Igha (Immunoglobulin heavy constant alpha), Mus musculus

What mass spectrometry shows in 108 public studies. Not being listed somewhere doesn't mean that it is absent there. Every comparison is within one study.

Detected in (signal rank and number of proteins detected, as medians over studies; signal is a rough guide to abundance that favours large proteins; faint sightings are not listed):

  feces (Mus musculus with microbial community)  no. 3 of 170 (1 study)
  feces  no. 16 of 140 (1 study)
  intestinal epithelial cells  no. 120 of 7300 (1 study)
  colon  no. 95 of 4100 (4 studies, 88 to 260)
  colonic mucus  no. 60 of 1500 (1 study)
  feces (microbial community with Mus musculus)  no. 41 of 500 (4 studies, 11 to 70)
  synovial fluid  no. 82 of 2000 (1 study)
  blood plasma (Mus musculus with Candida albicans)  no. 53 of 450 (1 study)
  cecal submucosal edema  no. 110 of 2100 (1 study)
  intestinal juice  no. 48 of 360 (1 study)
  lineage-negative bone marrow cells  no. 160 of 4000 (1 study)
  blood plasma  no. 64 of 340 (7 studies, 40 to 450)
  proximal colon  no. 300 of 5900 (1 study)
  distal colon  no. 310 of 6000 (1 study)
  intestine  no. 410 of 6000 (4 studies, 93 to 650)
  ileum  no. 250 of 1600 (3 studies, 88 to 520)
  intestinal crypts  no. 440 of 4100 (1 study)
  ileum (Mus musculus with Schistosoma mansoni)  no. 250 of 1100 (1 study)
  peritoneal fluid  no. 100 of 160 (1 study)
  tibialis anterior muscle  no. 600 of 2800 (1 study)
  splenic red pulp macrophages  no. 940 of 6400 (1 study)
  lacrimal gland  no. 470 of 1500 (1 study)
  cerebrospinal fluid  no. 580 of 1900 (4 studies, 260 to 1200)
  rectus femoris muscle  no. 760 of 2700 (1 study)
  bloodstream-form parasites (Trypanosoma brucei brucei with Mus musculus)  no. 1200 of 5300 (1 study)
  orthotopic ovarian tumor  no. 490 of 930 (1 study)
  bone marrow  no. 1300 of 5700 (2 studies, 750 to 1800)
  gonadal white adipose tissue  no. 550 of 1000 (1 study)
  liver endothelial cells  no. 1100 of 4100 (1 study)
  muscle  no. 570 of 840 (1 study)
  heart left ventricle  no. 1500 of 5100 (1 study)
  thoracic aorta  no. 1900 of 7900 (1 study)
  liver  no. 1500 of 4800 (25 studies, middle half 900 to 1900)
  quadriceps muscle  no. 1300 of 3100 (1 study)
  soleus muscle  no. 1500 of 3900 (2 studies, 740 to 2300)
  aorta  no. 1700 of 4800 (1 study)
  kidney  no. 2200 of 6600 (5 studies, 750 to 7100)
  liver sinusoidal endothelial cells  no. 2200 of 6500 (1 study)
  heart  no. 1800 of 4300 (12 studies, middle half 1200 to 2300)
  cortex  no. 2400 of 6700 (1 study)
  stomach  no. 2700 of 8000 (2 studies, 420 to 4900)
  forearm bone  no. 2500 of 6400 (1 study)
  hepatocytes  no. 2800 of 7100 (2 studies, 2100 to 3500)
  pancreas  no. 3100 of 7900 (1 study)
  naive CD4+ T cells  no. 2100 of 3100 (1 study)
  calvaria  no. 2800 of 4600 (1 study)
  pelvis  no. 3300 of 6100 (1 study)
  CD4+ T cells  no. 3300 of 6200 (2 studies, 1700 to 5000)
  femur  no. 3400 of 6200 (1 study)
  left ventricle  no. 3400 of 4800 (1 study)
  brain  no. 4200 of 7200 (2 studies, 3000 to 5400)
  gonadal white adipocytes  no. 4400 of 7600 (1 study)
  peritoneal macrophages  no. 4300 of 6800 (1 study)
  CD8+ T cells  no. 4200 of 6500 (1 study)
  hypothalamus  no. 4100 of 6000 (1 study)
  glomeruli  no. 5300 of 9700 (1 study)

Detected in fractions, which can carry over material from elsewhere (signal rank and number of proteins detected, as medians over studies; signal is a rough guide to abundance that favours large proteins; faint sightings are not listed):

  blood serum, HDL  no. 130 of 610 (1 study)
  small intestine, extracellular vesicles  no. 260 of 900 (1 study)
  intestine, integral membranes  no. 400 of 1900 (1 study)
  heart, membranes  no. 640 of 2700 (1 study)

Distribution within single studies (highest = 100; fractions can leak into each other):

  liver 100, kidney 21, brain 14
  liver 100, kidney 40, brain 20

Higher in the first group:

  high-fat diet vs normal chow diet, in aorta arch of adult male Ldlr-/- mice: 2.2× (n=5)
  high-fat diet vs regular chow diet, 6 months, in aorta of Ldlr-deficient mice: 1.6× (n=4)
  Candida albicans infection vs naive, in wild-type mice, in blood plasma of C57BL/6J wild-type mice: 1.8× (n=6)
  yeast infection (72 h) vs naive, in wild-type mice, in blood plasma of 8-week-old C57BL/6J wild-type mice: 1.8× (n=6)
  5 days after Trypanosoma brucei brucei infection vs before infection, in haptoglobin-knockout mice, in blood plasma of haptoglobin-knockout mice: 1.9× (n=4)
  high-fat diet vs control diet, in faeces of mice: 1.9× (n=9)
  AAV wild-type Rbm20 vs PBS, in wild-type mice, in hearts of mice: 2.3× (n=4)
  unilateral ureteral obstruction vs sham operation, in kidney of adult mice: 51× (n=5)
  liver-specific Uox knockout vs control, in kidney of mice with hepatocyte-specific Uox deletion and control mice: 2.6× (n=6)
  hepatocyte Tsc1 knockout with RagA GTP vs wild type, in livers of adult female mice after 24 h fasting: 2.4× (n=4)
  partial hepatectomy vs control, in liver of mice: 1.6× (n=7)
  bleomycin-induced fibrosis at day 28 vs healthy day 0, in lung tissue of mice: 2.8× (n=4)
  bleomycin vs saline, in Vcan heterozygous mice, in lung tissue of mice: 10× (n=3)
  cerulein-induced acute pancreatitis vs sham, in pancreas of mice: 2× (n=6)
  4 weeks vs 1 week of age, in spleen of C57BL/6J mice: quantified only in 4 weeks (n=10)
  8 weeks vs 4 weeks of age, in spleen of C57BL/6J mice: 3.3× (n=10)

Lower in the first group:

  high-fat diet vs chow diet, both without exercise, in blood plasma of male C57BL/6J mice: 3× (n=11)
  high-fat diet vs chow diet, both vehicle-treated, in liver tissue of adult male C57BL/6N mice on a high-fat diet vs liver tissue of adult male C57BL/6N mice on a chow diet: 2.8× (n=3)
  IMT vs vehicle, both on a high-fat diet, in ultrapure mitochondria isolated from liver of adult male C57BL/6N mice on a high-fat diet: 2.2× (n=3)
  high-fat diet vs regular chow diet, 6 months, in liver of Ldlr-deficient mice: 2.3× (n=6)

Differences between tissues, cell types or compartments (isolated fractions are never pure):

  kidney vs liver, ZT7, in Mus musculus nuclear extract: quantified only in Liver ZT7 (n=3)
  kidney vs liver, ZT10, in Mus musculus nuclear extract: quantified only in Liver ZT10 (n=3)
  liver vs brain, in Mus musculus: 7.4× higher (n=2)
  liver vs brain, in Mus musculus: 4.9× higher (n=2)
  lung vs liver, ZT10, in Mus musculus nuclear extract: 9.1× lower (n=3)